# Atg16l1 (Autophagy-related protein 16-1) in Rattus norvegicus

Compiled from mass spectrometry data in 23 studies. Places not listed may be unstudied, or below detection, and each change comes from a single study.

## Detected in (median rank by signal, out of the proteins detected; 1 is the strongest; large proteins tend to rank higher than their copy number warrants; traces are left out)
- spinal cord; #2300 of 6700 (2 studies, 2300 to 2400)
- neurointermediate lobe of pituitary; #2700 of 7400 (2 studies, 2600 to 2700)
- hippocampus; #2900 of 6800 (4 studies, 2000 to 4200)
- cortical neurons; #2500 of 4700 (1 study)
- heart primordium; #3300 of 7200 (1 study)
- primitive heart tube; #3500 of 7100 (1 study)
- heart; #3400 of 6500 (2 studies, 2800 to 4100)
- kidney; #3700 of 7600 (2 studies, 3100 to 4400)
- liver; #3400 of 5900 (2 studies, 3200 to 3500)
- cerebellum molecular layer; #3200 of 5100 (1 study)
- left atrium; #3400 of 5600 (1 study)
- kidney tubules; #3500 of 5900 (1 study)
- cerebellar white matter; #3300 of 4900 (1 study)
- cultured neuronal cells; #3900 of 6300 (1 study)
- cardiomyocytes; #3600 of 5500 (1 study)
- left ventricle; #3600 of 5400 (1 study)
- NR8383 cells; #3800 of 6000 (1 study)
- right atrium; #3800 of 5700 (1 study)
- glomerulus; #4100 of 6200 (1 study)
- bone marrow mesenchymal stromal cells; #4600 of 7300 (1 study)
- INS-1E cells; #5800 of 10000 (1 study)

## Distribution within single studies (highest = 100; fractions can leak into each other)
- fractions of INS-1E cells: cytoplasm 100, whole 42, nucleus 9, membranes 9

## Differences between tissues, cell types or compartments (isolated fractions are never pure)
- Rattus norvegicus INS-1E cells | cytoplasm vs total lysate | 1.7x higher (n=3)

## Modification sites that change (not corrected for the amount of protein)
- S287 phosphorylation (D3ZFK6): differentiated rat L6 myotubes | hyperosmotic stress vs untreated | 1.7x higher (n=3)